== PF3D7_0906400, Dynein intermediate light chain, putative in Plasmodium falciparum ==

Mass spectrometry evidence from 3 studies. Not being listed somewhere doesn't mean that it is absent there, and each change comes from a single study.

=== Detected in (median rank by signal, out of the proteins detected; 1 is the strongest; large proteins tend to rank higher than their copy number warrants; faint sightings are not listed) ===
* stage V gametocytes	rank 610 of 2300 (1 study)
* cultured cells	rank 1200 of 4100 (1 study)

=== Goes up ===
* DPL deletion vs wild type, day 6 — Plasmodium falciparum IGP2 gametocytes in cultured human red blood cells — 1.8× (n=4)
* DPL deletion vs wild type, day 9 — Plasmodium falciparum IGP2 gametocytes in cultured human red blood cells — 2.2× (n=4)

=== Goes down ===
* GID2 knockout vs wild type — Plasmodium falciparum parasites in cultured human red blood cells, whole cell lysate — 2.1× (n=5)
* GD1 knockout vs wild type, day 3 — Plasmodium falciparum gametocytes in cultured human red blood cells — 1.7× (n=5)
* GD1 knockout vs wild type, day 5 — Plasmodium falciparum gametocytes in cultured human red blood cells — 1.6× (n=5)

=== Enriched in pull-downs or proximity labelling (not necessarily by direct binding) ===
* SPM3-BirA*-GFP pull-down vs parental control pull-down — streptavidin pull-downs from Plasmodium falciparum 3D7-iGP stage III gametocytes grown in human erythrocytes — 2.6× (n=3)